Title: Afadin, adherens junction formation factor (AFDN) in Macaca fascicularis

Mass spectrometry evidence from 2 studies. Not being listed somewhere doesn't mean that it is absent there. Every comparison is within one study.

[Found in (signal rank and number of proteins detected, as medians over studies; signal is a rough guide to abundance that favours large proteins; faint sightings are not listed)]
cerebral cortex — rank 790 of 5300 (1 study)
spinal cord — rank 1000 of 5200 (1 study)

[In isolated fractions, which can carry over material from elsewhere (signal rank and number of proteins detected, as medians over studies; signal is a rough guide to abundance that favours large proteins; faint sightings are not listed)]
cerebral cortex, synaptosomes — rank 1700 of 7900 (1 study)